## Metabolites identified in pooled tissues of trifoliate orange (Citrus trifoliata)

Several tissues of trifoliate orange plants, a hardy citrus relative widely used as a rootstock, were pooled and profiled by untargeted liquid chromatography–tandem mass spectrometry. Compounds were named by matching their fragmentation spectra to reference libraries, so each name is a putative identification, not one confirmed with an authentic standard.

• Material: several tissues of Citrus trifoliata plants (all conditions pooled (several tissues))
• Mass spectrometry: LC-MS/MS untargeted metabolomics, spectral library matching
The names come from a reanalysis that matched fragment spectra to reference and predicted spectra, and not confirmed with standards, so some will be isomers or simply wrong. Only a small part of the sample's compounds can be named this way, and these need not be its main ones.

• 4-Hydroxy-1-methyl-2-quinolone
• 5'-Methylthioadenosine
• 8-Geranylumbelliferone
• Feruloylputrescine
• Guanine
• Guanosine
• Herniarin
• Histamine
• Isosakuranetin
• Limocitrin
• Loliolide
• Pantothenic acid
• Phenylethanolamine
• Proline
• Riboflavin
• Sinapic acid
• Spermidine
• Tryptophan
• Vicenin 2

Several of the names are typical of citrus. Isosakuranetin is the aglycone of poncirin, the characteristic bitter flavanone glycoside of this species, while vicenin-2 and limocitrin are known citrus flavonoids and feruloylputrescine is a well-known citrus amine conjugate. Because the tissues were pooled, no compound can be assigned to a particular organ.